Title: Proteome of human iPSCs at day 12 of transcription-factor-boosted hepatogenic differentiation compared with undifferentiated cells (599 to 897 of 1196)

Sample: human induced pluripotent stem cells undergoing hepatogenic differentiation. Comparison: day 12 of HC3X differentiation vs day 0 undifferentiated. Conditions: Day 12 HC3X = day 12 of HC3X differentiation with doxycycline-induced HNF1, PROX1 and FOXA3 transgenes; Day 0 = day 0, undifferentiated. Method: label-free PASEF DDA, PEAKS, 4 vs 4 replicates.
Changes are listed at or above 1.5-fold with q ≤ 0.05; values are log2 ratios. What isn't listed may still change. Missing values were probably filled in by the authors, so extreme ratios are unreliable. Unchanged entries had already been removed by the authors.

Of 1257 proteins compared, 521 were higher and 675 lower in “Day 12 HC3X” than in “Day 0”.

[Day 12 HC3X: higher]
gene,description,log2_ratio,same_direction_in,q
SFXN1,Sideroflexin-1,+1.2,4/4,0.0005
ANXA7,Annexin A7,+1.2,4/4,5e-06
KPNA3,Importin subunit alpha,+1.2,4/4,5e-05
ACTBL2,Beta-actin-like protein 2,+1.2,4/4,0.01
HSPA5,Endoplasmic reticulum chaperone BiP,+1.2,4/4,2e-05
CGN,Cingulin,+1.2,4/4,4e-05
TP53I3,Quinone oxidoreductase PIG3,+1.2,4/4,1e-05
ATP6V1A,V-type proton ATPase catalytic subunit A,+1.2,4/4,2e-05
A8KA83,Epididymis secretory sperm binding protein,+1.2,4/4,1e-06
SBDS,Ribosome maturation protein SBDS,+1.2,4/4,3e-05
ATP6V1C1,V-type proton ATPase subunit C,+1.2,4/4,2e-06
TUBA1C,Tubulin alpha-1C chain,+1.2,4/4,5e-05
DAG1,Dystroglycan 1 (Dystrophin-associated glycoprotein 1) isoform CRA_a,+1.2,4/4,0.0002
SLC25A24,Mitochondrial adenyl nucleotide antiporter SLC25A24,+1.2,4/4,2e-05
PGRMC2,Membrane-associated progesterone receptor component 2,+1.2,4/4,3e-06
PDXDC1,Pyridoxal-dependent decarboxylase domain-containing protein 1,+1.2,4/4,0.001
EPPK1,Epiplakin,+1.2,4/4,0.006
FH,"Fumarate hydratase, mitochondrial",+1.2,4/4,5e-05
PDIA4,Protein disulfide-isomerase A4,+1.2,4/4,1e-05
PSME1,Proteasome activator complex subunit 1,+1.1,4/4,7e-06
PDLIM5,PDZ and LIM domain 5 isoform CRA_c,+1.1,4/4,0.0002
HIBCH,"3-hydroxyisobutyryl-CoA hydrolase, mitochondrial",+1.1,4/4,0.0001
IDH1,Isocitrate dehydrogenase [NADP] cytoplasmic,+1.1,4/4,2e-06
FABP5,Fatty acid binding protein 5 (Psoriasis-associated),+1.1,4/4,8e-06
MYDGF,Myeloid-derived growth factor,+1.1,4/4,2e-05
MVD,Diphosphomevalonate decarboxylase,+1.1,4/4,3e-05
NAXE,NAD(P)H-hydrate epimerase,+1.1,4/4,7e-05
TPM4,Tropomyosin alpha-4 chain,+1.1,4/4,8e-06
ARPC1B,Actin-related protein 2/3 complex subunit,+1.1,4/4,3e-06
CAPNS1,Calpain small subunit 1,+1.1,4/4,3e-06
ATP5F1C,"ATP synthase F(1) complex subunit gamma, mitochondrial",+1.1,4/4,0.0001
STX7,Syntaxin-7,+1.1,4/4,1e-05
RRBP1,p180/ribosome receptor,+1.1,4/4,0.0002
VDAC1,Non-selective voltage-gated ion channel VDAC1,+1.1,4/4,0.0003
MACROH2A1,Core histone macro-H2A.1,+1.1,4/4,6e-06
ISOC2,Isochorismatase domain-containing protein 2,+1.1,4/4,0.0004
RAB14,Ras-related protein Rab-14,+1.1,4/4,2e-05
UFL1,E3 UFM1-protein ligase 1,+1.1,4/4,3e-05
LETM1,Mitochondrial proton/calcium exchanger protein,+1.1,4/4,0.001
GAPVD1,GTPase activating protein and VPS9 domains 1 isoform CRA_b,+1.1,4/4,0.0001
VPS26A,Vacuolar protein sorting-associated protein 26A,+1.1,4/4,1e-06
COPA,Coatomer subunit alpha,+1.1,4/4,4e-07
DHTKD1,2-oxoadipate dehydrogenase complex component E1,+1.1,4/4,0.001
SAR1A,Small COPII coat GTPase SAR1A,+1.1,4/4,5e-06
MESD,LRP chaperone MESD,+1.1,4/4,0.0001
PLIN3,Perilipin-3,+1.1,4/4,2e-05
SLC25A11,SLC25A11 protein,+1.1,4/4,0.0009
FKBP2,Peptidylprolyl isomerase,+1.1,4/4,1e-05
RER1,Protein RER1,+1.1,4/4,0.0002
PPIB,Peptidyl-prolyl cis-trans isomerase B,+1.1,4/4,7e-06
CTNND1,CTNND1 protein,+1.1,4/4,0.0003
KTN1,Kinectin 1 (Kinesin receptor) isoform CRA_a,+1.1,4/4,8e-06
CALU,Calumenin,+1.1,4/4,0.0002
ANXA11,Annexin,+1.1,4/4,0.0001
SLC25A13,"Electrogenic aspartate/glutamate antiporter SLC25A13, mitochondrial",+1.1,4/4,2e-05
PRDX5,"Peroxiredoxin-5, mitochondrial",+1.1,4/4,0.0002
CAP1,Adenylyl cyclase-associated protein,+1.0,4/4,0.009
RCN1,Reticulocalbin-1,+1.0,4/4,3e-05
GFPT1,Glutamine--fructose-6-phosphate aminotransferase [isomerizing] 1,+1.0,4/4,0.0005
LRBA,Lipopolysaccharide-responsive and beige-like anchor protein,+1.0,4/4,0.0005
RAB5B,Ras-related protein Rab-5B,+1.0,4/4,0.0001
LRRFIP2,Leucine-rich repeat flightless-interacting protein 2,+1.0,4/4,3e-05
TFG,Protein TFG,+1.0,4/4,2e-05
AP2A2,AP-2 complex subunit alpha-2,+1.0,4/4,7e-06
MAN2A1,Alpha-mannosidase 2,+1.0,4/4,0.0002
SUMF2,Inactive C-alpha-formylglycine-generating enzyme 2,+1.0,4/4,0.0004
TACO1,Translational activator of cytochrome c oxidase 1,+1.0,4/4,0.0002
NDUFV1,NADH dehydrogenase [ubiquinone] flavoprotein 1 mitochondrial,+1.0,4/4,8e-05
ERO1A,ERO1-like protein alpha,+1.0,4/4,6e-05
SLC35B2,Adenosine 3'-phospho 5'-phosphosulfate transporter 1,+1.0,4/4,7e-05
FDXR,"NADPH:adrenodoxin oxidoreductase, mitochondrial",+1.0,4/4,1e-05
GOLM1,Golgi membrane protein 1,+1.0,4/4,0.009
NUCB1,Nucleobindin-1,+1.0,4/4,7e-05
B7Z2S5,cDNA FLJ56075 highly similar to Thioredoxin reductase 1 cytoplasmic,+1.0,4/4,3e-05
SLC25A5,ADP/ATP translocase 2,+1.0,4/4,0.002
REEP5,Receptor expression-enhancing protein 5,+1.0,4/4,0.0004
PDHA1,"Pyruvate dehydrogenase E1 component subunit alpha, somatic form, mitochondrial",+1.0,4/4,7e-05
GCLC,Glutamate--cysteine ligase catalytic subunit,+1.0,4/4,8e-05
RAB8A,RAB8A member RAS oncogene family isoform CRA_a,+1.0,4/4,1e-05
DNPEP,Uncharacterized protein DNPEP,+1.0,4/4,2e-05
DLST,Dihydrolipoamide S-succinyltransferase (E2 component of 2-oxo-glutarate complex) isoform CRA_a,+1.0,4/4,0.0002
SYAP1,Synapse-associated protein 1,+1.0,4/4,2e-05
VPS35,Vacuolar protein sorting-associated protein 35,+1.0,4/4,1e-06
GOSR1,Golgi SNAP receptor complex member 1,+1.0,4/4,2e-05
NDUFA12,NADH dehydrogenase [ubiquinone] 1 alpha subcomplex subunit 12,+1.0,4/4,0.0003
DIABLO,Diablo IAP-binding mitochondrial protein,+1.0,4/4,0.001
PITRM1,"Presequence protease, mitochondrial",+1.0,4/4,3e-05
CDH1,E-cadherin 1,+1.0,4/4,6e-05
GNPDA1,Glucosamine-6-phosphate deaminase 1,+1.0,4/4,3e-05
NDUFB5,"NADH dehydrogenase [ubiquinone] 1 beta subcomplex subunit 5, mitochondrial",+1.0,4/4,0.0004
A0A384MTQ5,Terpene cyclase/mutase family member,+1.0,4/4,3e-06
FLOT1,Flotillin-1,+1.0,4/4,0.0002
DDI2,Protein DDI1 homolog 2,+1.0,4/4,1e-05
PPP1R7,Protein phosphatase 1 regulatory subunit 7,+1.0,4/4,5e-05
COPB2,Coatomer subunit beta',+1.0,4/4,4e-06
GOT1,"Aspartate aminotransferase, cytoplasmic",+1.0,4/4,0.0001
TMED2,Transmembrane emp24 domain-containing protein 2,+1.0,4/4,7e-06
NPEPPS,Puromycin-sensitive aminopeptidase,+0.9,4/4,5e-06
NRAS,GTPase NRas,+0.9,4/4,0.001
ATP1A1,Sodium/potassium-transporting ATPase subunit alpha-1,+0.9,4/4,1e-05
SSR4,Translocon-associated protein subunit delta,+0.9,4/4,3e-06
OSTF1,Osteoclast-stimulating factor 1,+0.9,4/4,0.0003
PDHB,"Pyruvate dehydrogenase E1 component subunit beta, mitochondrial",+0.9,4/4,0.0002
SEPTIN11,Septin-11,+0.9,4/4,7e-06
CALR,Calreticulin,+0.9,4/4,2e-05
ACBD3,Golgi resident protein GCP60,+0.9,4/4,1e-05
ATP5F1B,"ATP synthase F(1) complex subunit beta, mitochondrial",+0.9,4/4,0.0002
GSTZ1,Maleylacetoacetate isomerase,+0.9,4/4,0.003
PEBP1,Phosphatidylethanolamine-binding protein 1,+0.9,4/4,0.002
ANKFY1,Rabankyrin-5,+0.9,4/4,5e-05
SLC25A3,Solute carrier family 25 (Mitochondrial carrier phosphate carrier) member 3 isoform CRA_a,+0.9,4/4,0.0003
MAPKAPK2,MAP kinase-activated protein kinase 2,+0.9,4/4,0.0008
LASP1,LIM and SH3 protein 1 isoform CRA_b,+0.9,4/4,6e-05
UBXN4,UBX domain-containing protein 4,+0.9,4/4,5e-05
JUP,Junction plakoglobin isoform CRA_a,+0.9,4/4,3e-05
OSBP,Oxysterol-binding protein 1,+0.9,4/4,3e-05
ARPC5,Actin-related protein 2/3 complex subunit 5,+0.9,4/4,4e-05
DCTD,Deoxycytidylate deaminase,+0.9,4/4,0.0001
ARCN1,Coatomer subunit delta,+0.9,4/4,6e-06
B4E1U9,cDNA FLJ54776 highly similar to Cell division control protein 42 homolog,+0.9,4/4,2e-05
HMOX2,Heme oxygenase 2,+0.9,4/4,0.0003
RAB1B,Ras-related protein Rab-1B,+0.9,4/4,2e-05
ILVBL,2-hydroxyacyl-CoA lyase 2,+0.9,4/4,5e-05
ATP5PB,"ATP synthase peripheral stalk subunit b, mitochondrial",+0.9,4/4,0.001
NPTN,Neuroplastin,+0.9,4/4,1e-05
RAB2A,Ras-related protein Rab-2A,+0.9,4/4,1e-05
CAPG,Macrophage-capping protein,+0.9,4/4,0.0007
PRDX2,Peroxiredoxin-2,+0.9,4/4,2e-05
LIMA1,LIM domain and actin-binding protein 1,+0.9,4/4,0.004
SEC13,Protein SEC13 homolog,+0.9,4/4,7e-06
ABI1,Abl interactor 1,+0.9,4/4,0.0004
SEPTIN2,Septin-2,+0.9,4/4,5e-06
MCCC2,"Methylcrotonoyl-CoA carboxylase beta chain, mitochondrial",+0.9,4/4,0.0002
ILK,Scaffold protein ILK,+0.9,4/4,0.0005
PRKCSH,Glucosidase 2 subunit beta,+0.8,4/4,2e-05
TXNDC17,Thioredoxin domain-containing protein 17,+0.8,4/4,8e-05
VAPB,VAMP (Vesicle-associated membrane protein)-associated protein B and C,+0.8,4/4,5e-06
PRKAR1A,cAMP-dependent protein kinase type I-alpha regulatory subunit,+0.8,4/4,0.002
VPS29,Vacuolar protein sorting-associated protein 29,+0.8,4/4,5e-05
RPN2,Dolichyl-diphosphooligosaccharide--protein glycosyltransferase subunit 2,+0.8,4/4,1e-05
ORMDL3,ORM1-like protein,+0.8,4/4,0.002
MDH1,"Malate dehydrogenase, cytoplasmic",+0.8,4/4,0.0003
MDH2,Malate dehydrogenase,+0.8,4/4,0.0005
CYC1,"Cytochrome c1, heme protein, mitochondrial",+0.8,4/4,0.0003
SNX3,Sorting nexin-3,+0.8,4/4,0.004
IDH3B,"Isocitrate dehydrogenase [NAD] subunit beta, mitochondrial",+0.8,4/4,0.001
LPP,Lipoma-preferred partner,+0.8,4/4,0.0001
GOLGA2,Golgin subfamily A member 2,+0.8,4/4,0.003
MYH9,Myosin-9,+0.8,4/4,0.0003

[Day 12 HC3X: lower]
gene_name,protein,log2_ratio,same_direction_in,q
METAP1,Methionine aminopeptidase 1,-1.4,4/4,2e-05
SMARCE1,SWI/SNF-related matrix-associated actin-dependent regulator of chromatin subfamily E member 1,-1.4,4/4,0.01
SF3A2,Splicing factor 3A subunit 2,-1.4,4/4,6e-07
STAU1,Double-stranded RNA-binding protein Staufen homolog 1,-1.4,4/4,5e-06
LARP1,La-related protein 1,-1.4,4/4,3e-05
ACACA,Acetyl-CoA carboxylase 1,-1.4,4/4,0.0003
EIF3K,Eukaryotic translation initiation factor 3 subunit K,-1.4,4/4,2e-06
EMD,Emerin,-1.4,4/4,2e-06
EIF3F,Eukaryotic translation initiation factor 3 subunit F,-1.3,4/4,3e-07
MAGOHB,Protein mago nashi homolog 2,-1.3,4/4,4e-07
HNRNPUL1,Heterogeneous nuclear ribonucleoprotein U-like protein 1,-1.3,4/4,2e-05
RPS25,Small ribosomal subunit protein eS25,-1.3,4/4,1e-05
EIF1AX,"Eukaryotic translation initiation factor 1A, X-chromosomal",-1.3,4/4,1e-05
GALNT7,N-acetylgalactosaminyltransferase 7,-1.3,4/4,3e-05
SNRNP40,U5 small nuclear ribonucleoprotein 40 kDa protein,-1.3,4/4,5e-06
RPL10A,Large ribosomal subunit protein uL1,-1.3,4/4,1e-06
SQSTM1,Sequestosome-1,-1.3,4/4,0.0002
RPS20,Small ribosomal subunit protein uS10,-1.3,4/4,8e-06
SARNP,SAP domain-containing ribonucleoprotein,-1.3,4/4,6e-07
TRA2A,Transformer-2 protein homolog alpha,-1.3,4/4,1e-05
EIF1,Eukaryotic translation initiation factor 1,-1.3,4/4,0.003
MARS1,"Methionine--tRNA ligase, cytoplasmic",-1.3,4/4,6e-07
TBCB,Tubulin-folding cofactor B,-1.3,4/4,1e-05
FADS2,Acyl-CoA 6-desaturase,-1.3,4/4,0.008
KPNA4,Importin subunit alpha-3,-1.3,4/4,6e-07
EIF3B,Eukaryotic translation initiation factor 3 subunit B,-1.3,4/4,5e-07
SNRPA1,U2 small nuclear ribonucleoprotein A',-1.3,4/4,0.0001
RANBP2,E3 SUMO-protein ligase RanBP2,-1.3,4/4,6e-07
DAZAP1,DAZ-associated protein 1,-1.3,4/4,2e-06
MTAP,S-methyl-5'-thioadenosine phosphorylase,-1.3,4/4,9e-07
WDR5,WD repeat-containing protein 5,-1.3,4/4,1e-05
MYBBP1A,Myb-binding protein 1A,-1.3,4/4,0.003
RPL4,Large ribosomal subunit protein uL4,-1.3,4/4,1e-06
SRRM1,Serine/arginine repetitive matrix 1 isoform 1,-1.3,4/4,9e-06
TARDBP,TAR DNA-binding protein 43,-1.3,4/4,2e-06
SNRPC,U1 small nuclear ribonucleoprotein C,-1.3,4/4,2e-06
RBMX,"RNA-binding motif protein, X chromosome",-1.3,4/4,6e-07
SGTA,Small glutamine-rich tetratricopeptide repeat-containing protein alpha,-1.3,4/4,1e-05
RPL23,Large ribosomal subunit protein uL14,-1.3,4/4,7e-07
KARS1,Lysine--tRNA ligase,-1.3,4/4,5e-06
SMU1,WD40 repeat-containing protein SMU1,-1.3,4/4,2e-05
CBX1,Chromobox protein homolog 1,-1.3,4/4,9e-05
DKC1,H/ACA ribonucleoprotein complex subunit DKC1,-1.3,4/4,2e-06
HNRNPU,Heterogeneous nuclear ribonucleoprotein U,-1.3,4/4,3e-07
RANBP3,Ran-binding protein 3,-1.3,4/4,3e-06
EIF3L,Eukaryotic translation initiation factor 3 subunit L,-1.3,4/4,1e-06
PPP2R1B,Serine/threonine-protein phosphatase 2A 65 kDa regulatory subunit A beta isoform,-1.3,4/4,2e-05
KHDRBS1,"KH domain-containing, RNA-binding, signal transduction-associated protein 1",-1.3,4/4,3e-06
NPM1,Nucleophosmin,-1.3,4/4,5e-07
TRMT10C,tRNA methyltransferase 10 homolog C,-1.3,4/4,5e-07
EIF3I,Eukaryotic translation initiation factor 3 subunit I,-1.3,4/4,5e-07
PRPF19,Pre-mRNA-processing factor 19,-1.3,4/4,7e-06
EIF2A,Eukaryotic translation initiation factor 2A,-1.3,4/4,0.003
RPS14,40S ribosomal protein S14,-1.3,4/4,2e-06
IARS1,"Isoleucine--tRNA ligase, cytoplasmic",-1.3,4/4,6e-05
EIF4G2,Eukaryotic translation initiation factor 4 gamma 2,-1.3,4/4,9e-05
NUP133,Nuclear pore complex protein Nup133,-1.3,4/4,9e-07
U2AF2,Splicing factor U2AF 65 kDa subunit,-1.3,4/4,7e-07
ERH,Enhancer of rudimentary homolog,-1.3,4/4,6e-07
CSTF1,Cleavage stimulation factor subunit 1,-1.3,4/4,2e-06
NIF3L1,NIF3-like protein 1,-1.3,4/4,0.0003
ZW10,Centromere/kinetochore protein zw10 homolog,-1.3,4/4,2e-05
IPO9,Importin-9,-1.3,4/4,3e-06
NTMT1,N-terminal Xaa-Pro-Lys N-methyltransferase 1,-1.3,4/4,5e-06
SAFB,Scaffold attachment factor B1,-1.3,4/4,8e-07
RPL18A,Large ribosomal subunit protein eL20,-1.3,4/4,5e-06
PPP6R3,Serine/threonine-protein phosphatase 6 regulatory subunit 3,-1.3,4/4,3e-06
EIF3H,Eukaryotic translation initiation factor 3 subunit H,-1.3,4/4,2e-06
DHX15,ATP-dependent RNA helicase DHX15,-1.3,4/4,5e-07
SFPQ,"Splicing factor, proline- and glutamine-rich",-1.3,4/4,2e-05
RPS13,Small ribosomal subunit protein uS15,-1.2,4/4,8e-06
NOP56,Nucleolar protein 56,-1.2,4/4,1e-06
RPL10,60S ribosomal protein L10,-1.2,4/4,1e-05
ITGB5,Integrin beta-5,-1.2,4/4,0.003
SRSF5,Serine/arginine-rich splicing factor 5,-1.2,4/4,0.0001
BCAS2,Breast carcinoma amplified sequence 2,-1.2,4/4,7e-05
CENPV,Centromere protein V,-1.2,4/4,0.0005
EIF3D,Eukaryotic translation initiation factor 3 subunit D,-1.2,4/4,6e-07
PDAP1,28 kDa heat- and acid-stable phosphoprotein,-1.2,4/4,1e-05
SNRPB,Small nuclear ribonucleoprotein-associated protein,-1.2,4/4,9e-07
TRA2B,Transformer-2 protein homolog beta,-1.2,4/4,3e-06
RPL12,Large ribosomal subunit protein uL11,-1.2,4/4,7e-07
LCMT1,Leucine carboxyl methyltransferase 1,-1.2,4/4,4e-06
EEF1E1,Eukaryotic translation elongation factor 1 epsilon-1,-1.2,4/4,1e-06
RPL21,RPL21 protein,-1.2,4/4,3e-07
RPL27,Large ribosomal subunit protein eL27,-1.2,4/4,4e-06
STRAP,Serine-threonine kinase receptor-associated protein,-1.2,4/4,1e-06
CSNK2B,Casein kinase II subunit beta,-1.2,4/4,8e-06
TCP1,T-complex protein 1 subunit alpha,-1.2,4/4,7e-07
CCT3,T-complex protein 1 subunit gamma,-1.2,4/4,3e-06
FKBP10,Peptidylprolyl isomerase,-1.2,4/4,0.01
RPL15,Ribosomal protein L15,-1.2,4/4,5e-05
PRPF40A,Pre-mRNA-processing factor 40 homolog A,-1.2,4/4,5e-05
EIF3C,Eukaryotic translation initiation factor 3 subunit C,-1.2,4/4,4e-07
RBM14,RNA binding motif protein 14 isoform 1,-1.2,4/4,2e-06
EIF3A,Eukaryotic translation initiation factor 3 subunit A,-1.2,4/4,3e-07
XRCC5,X-ray repair cross-complementing protein 5,-1.2,4/4,5e-07
NUP160,Nuclear pore complex protein Nup160,-1.2,4/4,5e-06
ZNF207,BUB3-interacting and GLEBS motif-containing protein ZNF207,-1.2,4/4,1e-05
EPRS1,Bifunctional glutamate/proline--tRNA ligase,-1.2,4/4,5e-07
ETF1,Eukaryotic peptide chain release factor subunit 1,-1.2,4/4,1e-05
RPS3,Small ribosomal subunit protein uS3,-1.2,4/4,1e-05
HNRNPD,Heterogeneous nuclear ribonucleoprotein D0,-1.2,4/4,3e-05
SNRNP70,U1 small nuclear ribonucleoprotein 70 kDa,-1.2,4/4,1e-06
SNRPD1,Small nuclear ribonucleoprotein Sm D1,-1.2,4/4,5e-06
NUP214,Nuclear pore complex protein Nup214,-1.2,4/4,2e-05
RAB3B,Ras-related protein Rab-3B,-1.2,4/4,2e-05
SNU13,Ribonucloprotein,-1.2,4/4,5e-06
POLR2C,HCG2025883 isoform CRA_b,-1.2,4/4,3e-05
RCC1,Regulator of chromosome condensation 1 isoform 3,-1.2,4/4,1e-05
RPS4X,RPS4X protein,-1.2,4/4,2e-05
XRCC6,X-ray repair cross-complementing protein 6,-1.2,4/4,3e-07
SF1,Splicing factor 1 isoform CRA_a,-1.2,4/4,1e-05
SRSF2,Serine/arginine-rich splicing factor 2,-1.2,4/4,3e-06
SNW1,SNW domain-containing protein 1,-1.2,4/4,1e-05
SRSF9,Serine/arginine-rich splicing factor 9,-1.2,4/4,9e-07
AAMP,Angio-associated migratory cell protein,-1.2,4/4,0.0002
CNOT1,CCR4-NOT transcription complex subunit 1,-1.2,4/4,0.0002
CCT4,T-complex protein 1 subunit delta,-1.2,4/4,4e-07
PPIL4,Peptidyl-prolyl cis-trans isomerase-like 4,-1.2,4/4,0.0007
RPS6,Small ribosomal subunit protein eS6,-1.2,4/4,3e-06
PFKM,ATP-dependent 6-phosphofructokinase,-1.2,4/4,4e-06
AIMP2,Aminoacyl tRNA synthase complex-interacting multifunctional protein 2,-1.2,4/4,1e-06
TOMM34,Mitochondrial import receptor subunit TOM34,-1.2,4/4,7e-06
EIF3G,Eukaryotic translation initiation factor 3 subunit G,-1.2,4/4,2e-05
RPL7A,Large ribosomal subunit protein eL8,-1.2,4/4,1e-06
EIF4B,Eukaryotic translation initiation factor 4B,-1.2,4/4,7e-06
DDX27,Probable ATP-dependent RNA helicase DDX27,-1.2,4/4,0.005
RPS26,40S ribosomal protein S26,-1.1,4/4,5e-05
MAP1S,Microtubule-associated protein 1S,-1.1,4/4,4e-05
RPL27A,Ribosomal protein L27a,-1.1,4/4,1e-05
GSPT1,Eukaryotic peptide chain release factor GTP-binding subunit ERF3A,-1.1,4/4,2e-06
RPS19,Small ribosomal subunit protein eS19,-1.1,4/4,1e-05
RPL13,60S ribosomal protein L13,-1.1,4/4,7e-06
CCT5,T-complex protein 1 subunit epsilon,-1.1,4/4,1e-06
EIF2S3,Eukaryotic translation initiation factor 2 subunit 3,-1.1,4/4,3e-06
RACK1,Small ribosomal subunit protein RACK1,-1.1,4/4,6e-06
YWHAQ,14-3-3 protein theta,-1.1,4/4,6e-06
ALYREF,THO complex subunit 4,-1.1,4/4,1e-05
NUP98,Nuclear pore complex protein Nup98-Nup96,-1.1,4/4,4e-06
THOC2,THO complex subunit 2,-1.1,4/4,3e-05
SART1,U4/U6.U5 tri-snRNP-associated protein 1,-1.1,4/4,3e-05
SAFB2,Scaffold attachment factor B2,-1.1,4/4,0.001
NUP54,Nucleoporin p54,-1.1,4/4,4e-06
SRSF3,Serine/arginine-rich splicing factor 3,-1.1,4/4,4e-06
RPL35,Large ribosomal subunit protein uL29,-1.1,4/4,1e-05
NONO,Non-POU domain-containing octamer-binding protein,-1.1,4/4,3e-06
ELOA,Elongin-A,-1.1,4/4,0.01
PRPF4,PRPF4 protein,-1.1,4/4,4e-05
CARM1,Histone-arginine methyltransferase CARM1,-1.1,4/4,2e-05